Zipper, isoform C (zip), Drosophila melanogaster

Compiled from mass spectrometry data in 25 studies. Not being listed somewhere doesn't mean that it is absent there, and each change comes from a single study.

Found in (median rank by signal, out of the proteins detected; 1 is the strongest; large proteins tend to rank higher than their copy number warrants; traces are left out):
  trachea	no. 13 of 700 (1 study)
  S2 cells	no. 27 of 1400 (1 study)
  S2R+ cells	no. 53 of 4200 (1 study)
  S2 cells (Drosophila melanogaster with Cricket paralysis virus)	no. 30 of 1400 (1 study)
  midgut	no. 35 of 1400 (3 studies, 27 to 380)
  testis	no. 110 of 5700 (1 study)
  head	no. 290 of 4600 (4 studies, 51 to 810)
  flight muscle	no. 200 of 2200 (1 study)
  male accessory gland	no. 180 of 1500 (1 study)
  embryo	no. 210 of 1600 (1 study)
  whole body	no. 620 of 3100 (3 studies, 170 to 920)
  prepupa	no. 1100 of 6900 (1 study)
  larva	no. 1200 of 5100 (2 studies, 490 to 1900)

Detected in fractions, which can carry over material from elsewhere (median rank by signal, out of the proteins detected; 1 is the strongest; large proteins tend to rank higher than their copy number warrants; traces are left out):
  ovarian somatic cells, chromatin	no. 6 of 690 (1 study)
  L2-4 cells, chromatin	no. 99 of 3400 (1 study)
  L2-4 cells, soluble nuclear extract	no. 150 of 3800 (1 study)
  L2-4 cells, final pellet	no. 140 of 3300 (1 study)
  brain, mitochondria	no. 150 of 2000 (1 study)
  Kc167 cells, nucleus	no. 260 of 3600 (1 study)
  L2-4 cells, cytoplasm	no. 320 of 3300 (1 study)
  L2-4 cells, membranes	no. 420 of 3900 (1 study)
  S2 cells, lipid droplets	no. 550 of 4100 (1 study)
  embryo, nucleus	no. 820 of 3600 (1 study)

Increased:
  P. entomophila infection (16 h) vs uninfected — dissected guts of adult female Drosophila melanogaster — 1.6x (n=5)

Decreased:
  Lsp2 knockdown vs control — Drosophila melanogaster prepupae — 1.6x (n=6)
  Fl(2)d knockdown vs lacZ control knockdown — Drosophila S2R+ cells — 1.5x (n=4)
  Virilizer knockdown vs lacZ control knockdown — Drosophila S2R+ cells — 3x (n=4)

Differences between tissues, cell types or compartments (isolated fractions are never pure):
  jump muscle vs flight muscle — Drosophila melanogaster — 1.3x higher (n=2)